# Acid-extracted chromatin proteins of mouse embryonic stem cells after 2 h of HDAC1 degradation

Mouse embryonic stem cells lacking endogenous HDAC1 and HDAC2 depend on a transgenic HDAC1 carrying the FKBP12(F36V) tag, which the small molecule dTAG-13 targets to the cereblon ubiquitin ligase for rapid proteasomal destruction. HDAC1 is the main class I histone deacetylase of the SIN3, NuRD and CoREST corepressor complexes, so its removal raises histone acetylation within hours. Cells were treated with dTAG-13 for 2 h or with solvent, and histones and other basic chromatin proteins were acid-extracted from the NP-40-insoluble pellet.

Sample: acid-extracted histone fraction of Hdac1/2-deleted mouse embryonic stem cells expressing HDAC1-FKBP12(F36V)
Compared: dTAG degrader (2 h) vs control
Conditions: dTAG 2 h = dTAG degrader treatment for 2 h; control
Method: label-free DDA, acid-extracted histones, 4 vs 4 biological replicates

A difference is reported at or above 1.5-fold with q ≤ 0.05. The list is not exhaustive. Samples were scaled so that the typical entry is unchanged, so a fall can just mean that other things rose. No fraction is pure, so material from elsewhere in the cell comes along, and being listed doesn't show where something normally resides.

Of 1130 proteins tested, 1 was higher and none lower in “dTAG 2 h” than in “control”.

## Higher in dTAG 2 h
Taf9 Transcription initiation factor TFIID subunit 9 [Q8VI33]  3.2x

Protein composition of the acid extract is almost unchanged at this early time. The TFIID subunit TAF9 rises.